## Washc3 WASH complex subunit 3 in Rattus norvegicus [D3ZKX1]

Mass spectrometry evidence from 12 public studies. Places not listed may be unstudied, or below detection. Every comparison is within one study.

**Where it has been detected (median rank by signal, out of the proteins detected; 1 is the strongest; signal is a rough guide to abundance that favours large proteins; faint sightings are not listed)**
kidney  no. 3000 of 7600 (2 studies, 2100 to 3800)
bone marrow mesenchymal stromal cells  no. 3300 of 7300 (1 study)
kidney tubules  no. 3000 of 5900 (1 study)
neurointermediate lobe of pituitary  no. 3300 of 7000 (1 study)
prostate  no. 2400 of 3900 (1 study)
NR8383 cells  no. 3200 of 6000 (1 study)
glomerulus  no. 3400 of 6200 (1 study)
testis  no. 3500 of 5600 (1 study)
INS-1E cells  no. 4700 of 10000 (1 study)
INS-1 cells  no. 3200 of 4600 (1 study)
hippocampus  no. 5000 of 8500 (2 studies, 4800 to 5200)

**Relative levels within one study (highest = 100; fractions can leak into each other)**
fractions of INS-1E cells: cytoplasm 100, membranes 82, whole 58, nucleus 19

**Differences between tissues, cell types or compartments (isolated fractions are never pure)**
nucleus vs total lysate — Rattus norvegicus INS-1E cells — 2.9x lower (n=3)